**MOB kinase activator 1B (MOB1B), Homo sapiens [Q7L9L4] (entries 1 to 157 of 315)**

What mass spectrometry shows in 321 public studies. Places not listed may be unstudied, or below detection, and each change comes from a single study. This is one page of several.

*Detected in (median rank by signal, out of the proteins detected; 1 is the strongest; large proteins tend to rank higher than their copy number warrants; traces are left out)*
platelets [#380 of 3500 (3 studies, 290 to 1400)]
lymphoma cell lines [#630 of 9100 (1 study)]
T-ALL cells [#750 of 7500 (1 study)]
head and neck squamous cell carcinoma tumor [#880 of 9200 (1 study)]
microglia [#810 of 7200 (1 study)]
prostate cancer cells [#1000 of 9600 (1 study)]
blood platelets [#540 of 2600 (4 studies, 480 to 1500)]
CD4+ T cells [#990 of 7700 (3 studies, 930 to 5000)]
U-87 MG cells [#880 of 5400 (2 studies, 820 to 940)]
HT-29 cells [#1200 of 9400 (2 studies, 1100 to 1300)]
iPSC-derived astrocytes (Homo sapiens with JC polyomavirus) [#1200 of 7600 (1 study)]
Jurkat cells [#1200 of 6800 (7 studies, 710 to 3400)]
PSN1 cells [#1400 of 8900 (1 study)]
A2780 cells [#1200 of 7300 (1 study)]
rectal cancer [#920 of 4000 (1 study)]
IMR-90 cells [#1400 of 8500 (1 study)]
SW1990 cells [#1300 of 7000 (1 study)]
HaCaT cells [#1300 of 7700 (2 studies, 850 to 1800)]
SK-MEL-28 cells [#1600 of 11000 (1 study)]
OPM-2 cells [#1400 of 8100 (1 study)]
differentiated neural progenitor cells [#1200 of 5900 (1 study)]
Panc-1 cells [#1300 of 5900 (3 studies, 1100 to 2200)]
mural thrombus [#690 of 1700 (1 study)]
colon cancer cells [#1300 of 6100 (1 study)]
BT-474 cells [#1300 of 5800 (4 studies, 860 to 2400)]
OECM-1 cells [#1400 of 6700 (1 study)]
ChiPS4 cells [#1100 of 3900 (1 study)]
MIA PaCa-2 cells [#1400 of 6100 (4 studies, 1400 to 2100)]
K029A cells [#1500 of 6600 (1 study)]
pleura [#1400 of 5500 (1 study)]
SW1463 cells [#1700 of 8600 (1 study)]
BT-549 cells [#1600 of 7000 (3 studies, 1300 to 3300)]
lung microvascular endothelial cells [#1300 of 4600 (1 study)]
pancreatic stellate cells [#1200 of 4200 (1 study)]
T2 cells [#1300 of 4700 (1 study)]
U2OS cells [#1600 of 6700 (5 studies, 1200 to 2800)]
A673 cells [#1600 of 6300 (1 study)]
SeAx cells [#1200 of 3500 (1 study)]
blastocyst [#1500 of 5800 (1 study)]
tonsil [#940 of 2200 (1 study)]
circulating osteoprogenitor cells [#1100 of 2900 (1 study)]
giant cell tumor of bone cells [#1700 of 7000 (1 study)]
HEK293T cells [#1600 of 6300 (12 studies, middle half 1200 to 2200)]
osteosarcoma cells [#1700 of 7100 (1 study)]
EBC-1 cells [#1700 of 7100 (1 study)]
MDA-MB-231-LM2 cells [#1500 of 5600 (1 study)]
THP-1 macrophages [#1400 of 4900 (5 studies, 1000 to 2000)]
T24 cells [#1800 of 7700 (2 studies, 750 to 2900)]
HCT116 cells [#1700 of 6700 (9 studies, middle half 1400 to 2100)]
cancer cell lines [#1700 of 6600 (1 study)]
A549 cells (Homo sapiens with Simian adenovirus Y25 with Severe acute respiratory syndrome coronavirus 2) [#1700 of 6400 (1 study)]
K562 cells [#1700 of 6900 (10 studies, middle half 1400 to 2100)]
tumor interstitial fluid [#1000 of 2200 (1 study)]
osteoblasts [#1800 of 7100 (1 study)]
1321N1 cells [#2200 of 11000 (1 study)]
NLF cells [#1300 of 3600 (1 study)]
BE(2)-C cells [#1300 of 3500 (1 study)]
RCC4 cells [#1700 of 6300 (1 study)]
THP-1 cells (Homo sapiens with Mycobacterium marinum) [#1200 of 3100 (1 study)]
bone marrow mesenchymal stem cells [#1600 of 5500 (2 studies, 1500 to 1700)]
HPNE cells [#1500 of 4900 (1 study)]
MDA-MB-231 cells [#1700 of 5800 (12 studies, middle half 1400 to 2400)]
SNU-C5 cells (Homo sapiens with Escherichia coli) [#2100 of 9100 (1 study)]
BxPC-3 cells [#1300 of 3400 (2 studies, 1200 to 1300)]
A549 cells [#1900 of 7200 (11 studies, middle half 1500 to 2700)]
iPSC-derived microglia [#1800 of 6500 (1 study)]
pancreatic neuroendocrine neoplasm [#1900 of 7000 (1 study)]
Caco-2 cells (Homo sapiens with Severe acute respiratory syndrome coronavirus 2) [#1700 of 5900 (2 studies, 1000 to 2400)]
LM2 cells [#2000 of 7400 (1 study)]
SNU-C5 cells [#2000 of 8000 (1 study)]
cancer-associated fibroblasts [#1900 of 6700 (2 studies, 1600 to 2100)]
LS180 cells [#2400 of 11000 (1 study)]
NCI-H660 cells [#2200 of 9500 (1 study)]
CD4+CCR6+ T cells [#1600 of 5000 (1 study)]
spleen [#1300 of 3200 (1 study)]
CD8+ T cell clones [#1200 of 2800 (1 study)]
MCF7 and T47D cells [#2000 of 7400 (1 study)]
PC-3 cells [#1500 of 3900 (3 studies, 1300 to 2100)]
OVCAR-8 cells [#1500 of 4100 (2 studies, 1200 to 1800)]
iPSC-derived macrophages [#1900 of 6100 (2 studies, 800 to 2900)]
Panc 10.05 cells [#1800 of 5500 (1 study)]
endometrium [#1500 of 4000 (1 study)]
T47D cells [#1800 of 5200 (4 studies, 1000 to 2400)]
MCF10A cells [#2100 of 7400 (3 studies, 1800 to 2200)]
Capan-2 cells [#1700 of 4900 (1 study)]
colorectal tumor [#2500 of 10000 (1 study)]
brain organoids (Homo sapiens with Oropouche virus) [#1800 of 5200 (1 study)]
THP-1 macrophages (Homo sapiens with Vaccinia virus) [#2100 of 7200 (1 study)]
umbilical vein endothelial cells [#2000 of 6500 (1 study)]
kidney organoids [#1500 of 3500 (1 study)]
ovarian carcinoma [#1700 of 4400 (1 study)]
infrarenal aorta [#1200 of 2300 (1 study)]
prostate [#1300 of 2500 (1 study)]
pancreatic duct-like organoids [#1600 of 4200 (1 study)]
WI-38 cells [#1300 of 2500 (1 study)]
MEL202 R625G-DEG cells [#2300 of 7900 (1 study)]
coronary artery smooth muscle cells [#1500 of 3600 (2 studies, 1500 to 1600)]
HFFF2 cells [#2100 of 6700 (1 study)]
pancreatic β-like cell spheroids [#1300 of 2400 (1 study)]
naive pluripotent stem cells [#1700 of 4300 (1 study)]
HPAC cells [#2000 of 6100 (1 study)]
NALM-6 cells [#2400 of 8100 (1 study)]
HepG2 cells [#2200 of 7200 (10 studies, middle half 2000 to 2900)]
nasal mucosa [#1700 of 4000 (1 study)]
CHLA-266 cells [#1400 of 2700 (1 study)]
exocrine pancreas parenchyma [#2000 of 5900 (1 study)]
U937 cells [#2200 of 6800 (2 studies, 2100 to 2300)]
Huh1 cells [#2000 of 5900 (2 studies, 1800 to 2300)]
SH-SY5Y cells [#2400 of 7900 (6 studies, 1100 to 3500)]
LN-229 cells [#1400 of 2900 (1 study)]
monocyte-derived macrophages [#2100 of 6300 (2 studies, 1200 to 3100)]
ventricular zone [#1400 of 2600 (1 study)]
cultured adipocytes [#2100 of 6000 (1 study)]
tear fluid [#1500 of 3000 (3 studies, 1500 to 1800)]
MCF7 cells [#2200 of 6600 (9 studies, middle half 1500 to 3000)]
HaCaT cells (Homo sapiens with Human alphaherpesvirus 1) [#2100 of 5800 (1 study)]
AsPC-1 cells [#2300 of 6700 (1 study)]
AMO-1 cells [#2000 of 5300 (1 study)]
bone marrow mesenchymal progenitor cells [#1600 of 3500 (1 study)]
cortical organoids [#1900 of 4800 (1 study)]
pancreatic stroma [#2000 of 5300 (1 study)]
retina [#1800 of 4100 (2 studies, 1100 to 2500)]
MDA-MB-468 cells [#2300 of 6700 (3 studies)]
colorectal cancer organoids [#1900 of 4600 (2 studies, 950 to 2900)]
LP-1 cells [#2600 of 8100 (1 study)]
induced neurons [#2500 of 7600 (3 studies, 1200 to 3400)]
Caco-2 cells [#2400 of 6800 (3 studies, 1100 to 4500)]
HT-1080 cells [#2600 of 8200 (1 study)]
293T cells (Homo sapiens with Severe acute respiratory syndrome coronavirus 2) [#2500 of 7600 (1 study)]
placenta barrier model [#2400 of 7000 (1 study)]
MRC-5 cells [#2000 of 4700 (2 studies, 1700 to 2300)]
oral squamous cell carcinoma [#2000 of 4600 (1 study)]
HPAF-II cells [#2000 of 4900 (1 study)]
NB1 cells [#2700 of 8300 (2 studies, 1100 to 4200)]
mammary xenograft tumor (Homo sapiens with Mus musculus) [#2600 of 8100 (1 study)]
medulloblastoma [#2500 of 7200 (1 study)]
kidney [#1700 of 3200 (2 studies, 1500 to 1900)]
293T cells [#2600 of 7600 (1 study)]
RPE1 cells [#1800 of 3500 (2 studies, 770 to 2800)]
sonicate fluid [#1600 of 2700 (1 study)]
frontal cortex [#2200 of 5300 (2 studies, 1900 to 2500)]
LNCaP cells [#2400 of 6400 (2 studies)]
MRC-5 cells (Homo sapiens with Simian adenovirus Y25 with Severe acute respiratory syndrome coronavirus 2) [#2300 of 5900 (1 study)]
myocardium [#2400 of 6000 (1 study)]
brain [#2200 of 5100 (2 studies, 1700 to 2700)]
HFFF2 cells (Homo sapiens with Human betaherpesvirus 5) [#2500 of 6800 (1 study)]
hTERT RPE-1 cells [#2600 of 7100 (1 study)]
U1 cells (Homo sapiens with Human immunodeficiency virus 1) [#2500 of 6400 (1 study)]
lymphoblastoid cells [#1600 of 2700 (1 study)]
Ishikawa cells [#2600 of 6800 (1 study)]
iPSC-derived cardiomyocytes [#2700 of 7100 (2 studies, 1600 to 3700)]
Calu-3 cells (Homo sapiens with Severe acute respiratory syndrome coronavirus 2) [#2700 of 7400 (2 studies, 2200 to 3200)]
HFFF-TERT fibroblasts (Homo sapiens with Vaccinia virus) [#2600 of 6900 (2 studies, 2000 to 3300)]
urothelial tumoroids [#2000 of 3800 (1 study)]
hTERT-BJ-5ta fibroblasts [#1500 of 2300 (1 study)]
A549-ACE2 cells [#2500 of 6300 (1 study)]
melanoma [#2700 of 7300 (3 studies, 1700 to 3500)]